Formic acid

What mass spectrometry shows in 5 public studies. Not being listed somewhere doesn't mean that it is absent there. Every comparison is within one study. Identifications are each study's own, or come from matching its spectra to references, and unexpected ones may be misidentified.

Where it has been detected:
- feces (Homo sapiens); 1 study
- BT-474 cells (Homo sapiens); 1 study
- liver (Mus musculus); 1 study
- splenic Tfh cells (Mus musculus); 1 study
- cultured cells (Salmonella enterica); 1 study

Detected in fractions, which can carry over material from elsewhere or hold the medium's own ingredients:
- BT-474 cells, culture medium (Homo sapiens); 1 study
- cultured cells, culture medium (Salmonella enterica); 1 study

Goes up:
- 1 mM L-isoleucine vs no supplement, in ridA mutant — Salmonella enterica serovar Typhimurium LT2 cells — 4.5-fold (n=10)
- 1 mM glycine vs no supplement, in ridA mutant — Salmonella enterica serovar Typhimurium LT2 cells — 2.4-fold (n=10)

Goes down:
- 20 µM Fasnall vs vehicle — human BT-474 breast cancer cells — 2.7-fold (n=3)
- ridA mutant vs wild type, both in minimal medium — Salmonella enterica serovar Typhimurium LT2 cells — 3.3-fold (n=10)
- ridA mutant vs wild type, both in minimal medium — spent culture medium of Salmonella enterica serovar Typhimurium LT2 — 2.8-fold (n=10)